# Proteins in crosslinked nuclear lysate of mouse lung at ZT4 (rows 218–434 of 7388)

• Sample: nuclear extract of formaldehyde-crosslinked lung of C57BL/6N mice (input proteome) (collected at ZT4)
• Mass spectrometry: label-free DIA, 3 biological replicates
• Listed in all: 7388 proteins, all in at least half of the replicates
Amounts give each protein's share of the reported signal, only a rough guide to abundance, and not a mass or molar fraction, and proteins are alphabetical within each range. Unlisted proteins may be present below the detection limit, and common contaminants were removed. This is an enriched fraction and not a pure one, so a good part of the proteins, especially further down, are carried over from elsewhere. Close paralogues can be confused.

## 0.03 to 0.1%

| Gene | Protein |
| --- | --- |
| Abhd14b | Putative protein-lysine deacylase ABHD14B |
| Acaa1a | 3-ketoacyl-CoA thiolase A, peroxisomal |
| Acadm | Medium-chain specific acyl-CoA dehydrogenase, mitochondrial |
| Actn2 | Alpha-actinin-2 |
| Actr3 | Actin-related protein 3 |
| Ak1 | Adenylate kinase isoenzyme 1 |
| Ak3 | GTP:AMP phosphotransferase AK3, mitochondrial |
| Akap5 | A-kinase anchor protein 5 |
| Akr1c14 | 3-alpha-hydroxysteroid dehydrogenase type 1 |
| Aldh6a1 | Methylmalonate-semialdehyde/malonate-semialdehyde dehydrogenase [acylating], mitochondrial |
| Anxa3 | Annexin A3 |
| Ap2b1 | AP-2 complex subunit beta |
| Apoa4 | Apolipoprotein A-IV |
| Arf2 | ADP-ribosylation factor 2 |
| Arf3/Arf1 | ADP-ribosylation factor 3 |
| Arhgdia | Rho GDP-dissociation inhibitor 1 |
| Arpc2 | Actin-related protein 2/3 complex subunit 2 |
| Arpc3 | Actin-related protein 2/3 complex subunit 3 |
| Arpc4 | Actin-related protein 2/3 complex subunit 4 |
| Arpc5 | Actin-related protein 2/3 complex subunit 5 |
| Atp5pd | ATP synthase peripheral stalk subunit d, mitochondrial |
| Atp6v1a | V-type proton ATPase catalytic subunit A |
| Atpif1 | Isoform of O35143, ATP synthase F1 subunit epsilon |
| Banf1 | Barrier-to-autointegration factor |
| Bpgm | Bisphosphoglycerate mutase |
| Ca4 | Carbonic anhydrase 4 |
| Canx | Calnexin |
| Capn2 | Calpain-2 catalytic subunit |
| Capza1 | F-actin-capping protein subunit alpha-1 |
| Capzb | F-actin-capping protein subunit beta |
| Cavin3 | Caveolae-associated protein 3 |
| Cbr1 | Carbonyl reductase [NADPH] 1 |
| Cct2 | T-complex protein 1 subunit beta |
| Cd36 | Platelet glycoprotein 4 |
| Ces1d | Carboxylesterase 1D |
| Chil3 | Chitinase-like protein 3 |
| Ckb | Creatine kinase B-type |
| Cltb | Clathrin light chain B |
| Clu | Clusterin |
| Cnn1 | Calponin-1 |
| Cnn3 | Calponin-3 |
| Col1a1 | Collagen alpha-1(I) chain |
| Coro1a | Coronin-1A |
| Coro1c | Coronin-1C |
| Csnk2b | Casein kinase II subunit beta |
| Ctnnd1 | Catenin delta-1 |
| Cttn | Src substrate cortactin |
| Cyb5a | Cytochrome b5 |
| Cyb5r3 | NADH-cytochrome b5 reductase 3 |
| Cycs | Cytochrome c, somatic |
| Cyp2b10 | Cytochrome P450 2B10 |
| Cyp2b9 | Cytochrome P450 2B9 |
| Cyp2c54 | Cytochrome P450 2C54 |
| Cyp2f2 | Cytochrome P450 2F2 |
| Cyp4b1 | Cytochrome P450 4B1 |
| Dag1 | Dystroglycan 1 |
| Dctn2 | Dynactin subunit 2 |
| Ddx39b | Spliceosome RNA helicase Ddx39b |
| Ddx5 | Probable ATP-dependent RNA helicase DDX5 |
| Decr1 | 2,4-dienoyl-CoA reductase [(3E)-enoyl-CoA-producing], mitochondrial |
| Dld | Dihydrolipoyl dehydrogenase, mitochondrial |
| Dlst | Dihydrolipoyllysine-residue succinyltransferase component of 2-oxoglutarate dehydrogenase complex, mitochondrial |
| Dusp3 | Dual specificity protein phosphatase 3 |
| Dync1h1 | Cytoplasmic dynein 1 heavy chain 1 |
| Dynll2 | Dynein light chain 2, cytoplasmic |
| Eci1 | Enoyl-CoA delta isomerase 1, mitochondrial |
| Eef1b | Elongation factor 1-beta |
| Eef1d | Elongation factor 1-delta |
| Eef1g | Elongation factor 1-gamma |
| Eef2 | Elongation factor 2 |
| Eif4a1 | Eukaryotic initiation factor 4A-I |
| Epb41l2 | Band 4.1-like protein 2 |
| Esd | S-formylglutathione hydrolase |
| Etfa | Electron transfer flavoprotein subunit alpha, mitochondrial |
| Etfb | Electron transfer flavoprotein subunit beta |
| Ezr | Ezrin |
| Fbn1 | Fibrillin-1 |
| Flnb | Filamin-B |
| Fmo1 | Flavin-containing monooxygenase 1 |
| Fmo2 | Dimethylaniline monooxygenase [N-oxide-forming] 2 |
| G3bp1 | Ras GTPase-activating protein-binding protein 1 |
| Gatd3 | Glutamine amidotransferase-like class 1 domain-containing protein 3, mitochondrial |
| Gimap4 | GTPase IMAP family member 4 |
| Glo1 | Lactoylglutathione lyase |
| Glud1 | Glutamate dehydrogenase 1, mitochondrial |
| Gnb2 | Guanine nucleotide-binding protein G(I)/G(S)/G(T) subunit beta-2 |
| Got2 | Aspartate aminotransferase, mitochondrial |
| Gp9 | Platelet glycoprotein IX |
| Gpi | Glucose-6-phosphate isomerase |
| Gstm2 | Glutathione S-transferase Mu 2 |
| Gstt1 | Glutathione S-transferase theta-1 |
| H1-0 | Histone H1.0 |
| H1-4 | Histone H1.4 |
| H2-D1 | H-2 class I histocompatibility antigen, D-B alpha chain |
| H2bc12 | Histone H2B type 1-K |
| Hdlbp | Vigilin |
| Hibadh | 3-hydroxyisobutyrate dehydrogenase, mitochondrial |
| Hint1 | Adenosine 5'-monophosphoramidase HINT1 |
| Hmgn2 | Non-histone chromosomal protein HMG-17 |
| Hnrnpu | Heterogeneous nuclear ribonucleoprotein U |
| Hpgd | 15-hydroxyprostaglandin dehydrogenase [NAD(+)] |
| Hspa12b | Heat shock 70 kDa protein 12B |
| Hspd1 | 60 kDa heat shock protein, mitochondrial |
| Hspe1 | 10 kDa heat shock protein, mitochondrial |
| Iqgap1 | Ras GTPase-activating-like protein IQGAP1 |
| Itga1 | Integrin alpha-1 |
| Itga8 | Integrin alpha-8 |
| Jup | Junction plakoglobin |
| Kgd4 | Alpha-ketoglutarate dehydrogenase component 4 |
| Lama3 | Laminin subunit alpha-3 |
| Lamb2 | Laminin subunit beta-2 |
| Lasp1 | LIM and SH3 domain protein 1 |
| Lcp1 | Plastin-2 |
| Lin7c | Protein lin-7 homolog C |
| Lmnb1 | Lamin-B1 |
| Lmo7 | LIM domain only 7 |
| Lpp | Lipoma-preferred partner homolog |
| Lrrc59 | Leucine-rich repeat-containing protein 59 |
| Lum | Lumican |
| Mcam | Cell surface glycoprotein MUC18 |
| Mettl7a1 | Methyltransferase like 7A1 |
| Mfap2 | Microfibrillar-associated protein 2 |
| Mid2 | Probable E3 ubiquitin-protein ligase MID2 |
| Mif | Macrophage migration inhibitory factor |
| Mtpn | Myotrophin |
| Myh11 | Myosin-11 |
| Myh4 | Myosin-4 |
| Myh8 | Myosin-8 |
| Myl7 | Myosin regulatory light chain 2, atrial isoform |
| Nid2 | Nidogen-2 |
| Npm1 | Nucleophosmin |
| Ogn | Mimecan |
| Park7 | Parkinson disease protein 7 homolog |
| Pdia6 | Protein disulfide-isomerase A6 |
| Pdlim1 | PDZ and LIM domain protein 1 |
| Pdlim2 | PDZ and LIM domain protein 2 |
| Pfn1 | Profilin-1 |
| Pgam1 | Phosphoglycerate mutase 1 |
| Pgd | 6-phosphogluconate dehydrogenase, decarboxylating |
| Ppbp | Chemokine subfamily B Cys-X-Cys |
| Ppp1cb | Serine/threonine-protein phosphatase PP1-beta catalytic subunit |
| Prdx2 | Peroxiredoxin-2 |
| Prdx5 | Peroxiredoxin-5, mitochondrial |
| Prkar2a | cAMP-dependent protein kinase type II-alpha regulatory subunit |
| Prx | Periaxin |
| Psap | Prosaposin |
| Psmd7 | 26S proteasome non-ATPase regulatory subunit 7 |
| Psme1 | Proteasome activator complex subunit 1 |
| Ptbp1 | Polypyrimidine tract-binding protein 1 |
| Ptges3 | Prostaglandin E synthase 3 |
| Pura | Transcriptional activator protein Pur-alpha |
| Rap1b | Ras-related protein Rap-1b |
| Rbbp4 | Histone-binding protein RBBP4 |
| Rbm3 | RNA-binding protein 3 |
| Rdx | Radixin |
| Rnh1 | Ribonuclease inhibitor |
| Rpl17 | Large ribosomal subunit protein uL22 |
| Rpl18a | Large ribosomal subunit protein eL20 |
| Rpl23a | Large ribosomal subunit protein uL23 |
| Rpl26 | Large ribosomal subunit protein uL24 |
| Rpl3 | Large ribosomal subunit protein uL3 |
| Rpl5 | Large ribosomal subunit protein uL18 |
| Rplp0 | Large ribosomal subunit protein uL10 |
| Rps10 | Small ribosomal subunit protein eS10 |
| Rps14 | Small ribosomal subunit protein uS11 |
| Rps17 | Small ribosomal subunit protein eS17 |
| Rps18 | Small ribosomal subunit protein uS13 |
| Rps19 | Small ribosomal subunit protein eS19 |
| Rps2 | Small ribosomal subunit protein uS5 |
| Rps21 | Small ribosomal subunit protein eS21 |
| Rps3 | Small ribosomal subunit protein uS3 |
| Rps3a | Small ribosomal subunit protein eS1 |
| Rps4x | Small ribosomal subunit protein eS4 |
| Rps7 | Small ribosomal subunit protein eS7 |
| Rps9 | Small ribosomal subunit protein uS4 |
| Rsu1 | Ras suppressor protein 1 |
| S100a13 | Protein S100-A13 |
| Samhd1 | Deoxynucleoside triphosphate triphosphohydrolase SAMHD1 |
| Scp2 | Sterol carrier protein 2 |
| Selenbp1 | Methanethiol oxidase |
| Septin11 | Septin-11 |
| Septin7 | Septin-7 |
| Septin8 | Septin-8 |
| Serpina1d | Alpha-1-antitrypsin 1-4 |
| Serpina3k | Serine protease inhibitor A3K |
| Serpinb6 | Serpin B6 |
| Serpinb9 | Leukocyte elastase inhibitor |
| Sfpq | Splicing factor, proline- and glutamine-rich |
| Slc4a1 | Band 3 anion transport protein |
| Slco2a1 | Solute carrier organic anion transporter family member 2A1 |
| Snrpg | Small nuclear ribonucleoprotein G |
| Srsf7 | Serine/arginine-rich splicing factor 7 |
| Stip1 | Stress-induced-phosphoprotein 1 |
| Suclg1 | Succinate--CoA ligase [ADP/GDP-forming] subunit alpha, mitochondrial |
| Swap70 | Switch-associated protein 70 |
| Tagln2 | Transgelin-2 |
| Tjp1 | Tight junction protein 1 |
| Tjp2 | Tight junction protein 2 |
| Tkt | Transketolase |
| Tmed10 | Transmembrane emp24 domain-containing protein 10 |
| Tmod3 | Tropomodulin-3 |
| Tmpo | Lamina-associated polypeptide 2, isoforms beta/delta/epsilon/gamma |
| Tnnt2 | Troponin T, cardiac muscle |
| Tppp3 | Tubulin polymerization-promoting protein family member 3 |
| Tpt1 | Translationally-controlled tumor protein |
| Tubb2a | Tubulin beta-2A chain |
| Ube2l3 | Ubiquitin-conjugating enzyme E2 L3 |
| Ugt1a5 | UDP-glucuronosyltransferase |
| Vapa | Vesicle-associated membrane protein-associated protein A |
| Vcp | Transitional endoplasmic reticulum ATPase |
| Vwf | von Willebrand factor |
| Wars1 | Tryptophan--tRNA ligase, cytoplasmic |
| Wasl | Actin nucleation-promoting factor WASL |
| Wdr1 | WD repeat-containing protein 1 |
| Ywhab | 14-3-3 protein beta/alpha |
| Ywhag | 14-3-3 protein gamma |
| Ywhaq | 14-3-3 protein theta |